**Mus musculus Appetite-regulating hormone (Ghrl)**

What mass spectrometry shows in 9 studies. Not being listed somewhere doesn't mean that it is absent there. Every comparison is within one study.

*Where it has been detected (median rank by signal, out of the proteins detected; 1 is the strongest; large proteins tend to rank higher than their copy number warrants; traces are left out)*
- stomach: rank 160 of 7700 (3 studies, 82 to 340)
- gastric epithelial cells: rank 1200 of 4400 (1 study)
- intestine: rank 3100 of 7600 (3 studies, 2500 to 4300)
- pancreatic islets: rank 4400 of 7200 (2 studies, 3000 to 5800)

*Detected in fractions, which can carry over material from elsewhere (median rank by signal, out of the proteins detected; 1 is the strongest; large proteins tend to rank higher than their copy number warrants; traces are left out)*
- blood plasma, extracellular vesicles: rank 130 of 670 (1 study)

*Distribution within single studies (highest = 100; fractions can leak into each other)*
- stomach 100

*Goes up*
- differentiated enterocyte-like state (Wnt inhibition with IWP-2) vs crypt-like state (Wnt stimulation with CHIR99021), in mini-gut organoids grown from mouse Lgr5+ intestinal stem cells in Matrigel: 3.1-fold (n=3)
- differentiated (Wnt inhibition, IWP-2) vs crypt-like (Wnt stimulation, CHIR99021), in mini-gut organoids grown in Matrigel from mouse Lgr5+ intestinal stem cells: 3.3-fold (n=3)